== GDSL esterase/lipase CPRD49 (CPRD49), Arabidopsis thaliana [Q9SRM5] ==

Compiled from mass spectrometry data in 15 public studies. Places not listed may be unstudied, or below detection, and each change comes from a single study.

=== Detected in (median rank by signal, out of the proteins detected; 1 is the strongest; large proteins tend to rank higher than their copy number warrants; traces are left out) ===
  leaf epidermis (Arabidopsis thaliana with Fusarium graminearum): #1600 of 3600 (1 study)
  leaf epidermis: #1900 of 3700 (1 study)
  seedling: #2700 of 6100 (5 studies, 1800 to 3900)
  shoot: #3500 of 6100 (2 studies, 3200 to 3900)
  root: #4100 of 7100 (4 studies, 3000 to 4500)
  whole plant: #4000 of 6500 (3 studies, 2400 to 6100)

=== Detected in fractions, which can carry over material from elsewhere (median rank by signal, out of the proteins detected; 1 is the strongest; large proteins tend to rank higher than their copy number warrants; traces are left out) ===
  hypocotyl, cytosol: #370 of 2900 (1 study)

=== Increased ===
  150 mM NaCl for 2 days vs untreated, in Col-0 — seedlings of Arabidopsis thaliana Col-0 — 2.2-fold (n=3)

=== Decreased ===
  48 h white light vs 0 h (etiolated) — whole seedlings of Arabidopsis thaliana Col-0 grown 3 days in the dark — 1.5-fold (n=3)
  72 h white light vs 0 h (etiolated) — whole seedlings of Arabidopsis thaliana Col-0 grown 3 days in the dark — 2-fold (n=3)
  96 h white light vs 0 h (etiolated) — whole seedlings of Arabidopsis thaliana Col-0 grown 3 days in the dark — 2.2-fold (n=3)